Integrin alpha-E (ITGAE), Homo sapiens [P38570]

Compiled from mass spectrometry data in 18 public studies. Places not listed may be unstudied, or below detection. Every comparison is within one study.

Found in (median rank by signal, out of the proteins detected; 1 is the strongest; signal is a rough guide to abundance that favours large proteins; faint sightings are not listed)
- hCMEC/D3 cells | #900 of 3200 (1 study)
- MO3.13 cells | #1300 of 2000 (1 study)
- mammary xenograft tumor (Homo sapiens with Mus musculus) | #2800 of 8100 (1 study)
- SGBS preadipocytes | #1700 of 2600 (1 study)
- HMC3 cells | #3700 of 8200 (1 study)
- meibomian gland carcinoma cells | #2600 of 3800 (1 study)
- colorectal tumor | #4500 of 10000 (1 study)
- head and neck squamous cell carcinoma tumor | #4700 of 9200 (1 study)
- SEM cells | #5000 of 8100 (1 study)
- Huh7 cells | #5900 of 9000 (2 studies, 5200 to 6600)

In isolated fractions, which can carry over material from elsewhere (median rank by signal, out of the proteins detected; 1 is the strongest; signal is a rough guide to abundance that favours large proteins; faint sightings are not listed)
- SEM cells, cell surface | #570 of 2400 (1 study)

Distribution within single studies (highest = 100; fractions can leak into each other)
- SEM cells cell surface 100
- CCRF-CEM cells 100, Kasumi-10 cells 95, PEER cells 88, HPB-ALL cells 81, down to MHH-CALL-3 cells 6
- HepG2 cells 100, PLC/PRF/5 cells 48, HuH-6 cells 44, HuH-1 cells 41, down to HLE cells 25
- HepG2 cells 100, PLC/PRF/5 cells 48, Huh-6 cells 44, HuH-1 cells 41, down to HLE cells 25

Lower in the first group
- Crohn's disease vs healthy control — intestinal biopsies (ileum or colon) from newly diagnosed, treatment-naive patients and healthy controls — 1.6-fold (n=67)
- RMC-7977 (168 h) vs DMSO — human PANC-1 pancreatic cancer cells — 2.1-fold (n=3)
- differentiated vs undifferentiated, wild type — human SH-SY5Y neuroblastoma cells — quantified only in Undiff WT (n=3)
- TBXT-inhibiting DARPin D4 vs control DARPin E3_5, both with non-targeting sgRNA — human UM-Chor1 chordoma cells expressing Cas9 — 2.6-fold (n=3)

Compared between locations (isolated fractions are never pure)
- HepG2 cells vs PH5CH hepatocytes — Homo sapiens — 3.2-fold higher (n=3)